RPS4 (Small ribosomal subunit protein eS4), Gallus gallus [P47836]

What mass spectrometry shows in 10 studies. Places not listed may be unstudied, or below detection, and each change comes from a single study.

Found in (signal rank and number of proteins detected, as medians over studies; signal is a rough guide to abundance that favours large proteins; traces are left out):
  midbrain: #71 of 5800 (1 study)
  DF-1 cells (Gallus gallus with Infectious bursal disease virus): #53 of 2900 (1 study)
  DF-1 cells: #65 of 2800 (1 study)
  egg tooth: #48 of 1400 (1 study)
  upper beak epithelium: #56 of 1500 (1 study)
  DT40 cells: #140 of 5100 (2 studies, 85 to 180)
  bursa of Fabricius (Gallus gallus with Reticuloendotheliosis virus): #190 of 5600 (1 study)
  liver: #190 of 3300 (2 studies, 180 to 200)
  brain: #380 of 6300 (1 study)
  breast muscle: #430 of 1300 (1 study)
  skeletal muscle: #450 of 1000 (1 study)

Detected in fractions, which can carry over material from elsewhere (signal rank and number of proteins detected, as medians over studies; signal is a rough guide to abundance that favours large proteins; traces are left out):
  DT40 cells, chromatin: #430 of 4200 (1 study)